Metabolites identified by LC-MS/MS in pooled tissues of Cucurbita moschata

Extracts from several tissues of Cucurbita moschata, the squash species that includes butternut and many pumpkins, were pooled and analysed by liquid chromatography with tandem mass spectrometry. The aim was a reference spectral library for the plant, with redundant spectra removed. Compounds were named by matching their fragment spectra to libraries, so the list reflects what could be confidently matched rather than everything the tissues contain.

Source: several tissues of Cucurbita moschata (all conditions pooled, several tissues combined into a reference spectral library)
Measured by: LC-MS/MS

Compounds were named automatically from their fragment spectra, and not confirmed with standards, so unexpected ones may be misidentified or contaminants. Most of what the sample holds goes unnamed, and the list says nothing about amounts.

3'-AMP
5'-Methylthioadenosine
Anthranilic acid
Choline
Glutamine
Guanine
Guanosine
Histamine
Histidine
Isosakuranetin
Jasmonic acid
Kynurenine
Loliolide
Lumichrome
N6,N6,N6-Trimethyllysine
Nicotinamide riboside
Pantothenic acid
Phenylalanine
Phenylethanolamine
Phosphocholine
Proline
Riboflavin
Sinapic acid
Tryptophan
Valylphenylalanine

Most of the matches are common primary metabolites: amino acids such as proline, glutamine, phenylalanine and tryptophan, purine nucleosides and bases, and vitamins or their derivatives such as riboflavin, lumichrome, pantothenic acid and nicotinamide riboside. A few plant-specific compounds also appear, including the defence hormone jasmonic acid, the phenylpropanoid sinapic acid, the flavanone isosakuranetin and the carotenoid-derived lactone loliolide. Because the tissues were pooled and each compound was matched in only one run, the list cannot show which tissue a compound came from or how much of it is present.